ck Myosin-VIIa in Drosophila melanogaster [Q9V3Z6]

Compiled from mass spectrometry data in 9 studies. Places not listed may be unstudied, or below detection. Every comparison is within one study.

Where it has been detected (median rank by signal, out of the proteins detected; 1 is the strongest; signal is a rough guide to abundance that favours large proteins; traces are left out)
* midgut; rank 1400 of 2400 (1 study)
* head; rank 2400 of 5800 (2 studies, 2200 to 2600)
* larva; rank 3000 of 5100 (2 studies, 2600 to 3500)
* prepupa; rank 3700 of 6900 (1 study)

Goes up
* Drosophila S2R+ cells; Fl(2)d knockdown vs lacZ control knockdown: 2.1x (n=4)

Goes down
* indirect flight muscles of adult Drosophila melanogaster; salm knockdown vs wild type: 1.8x (n=2)

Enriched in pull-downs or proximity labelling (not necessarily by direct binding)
* anti-GFP pull-downs from ovaries of transgenic Drosophila melanogaster flies; Hrp48-GFP pull-down vs GFP alone: quantified only in Hrp48 (n=3)
* anti-GFP pull-downs from ovaries of transgenic Drosophila melanogaster flies; Vasa-GFP pull-down vs GFP alone: quantified only in Vasa (n=3)
* anti-Myc immunoprecipitates from Drosophila melanogaster S2 cells; Myc::Ecd wild-type pull-down vs mock: 11x (n=4)
* anti-Myc immunoprecipitates from Drosophila melanogaster S2 cells; Myc::Ecd del34 pull-down vs mock: 14x (n=4)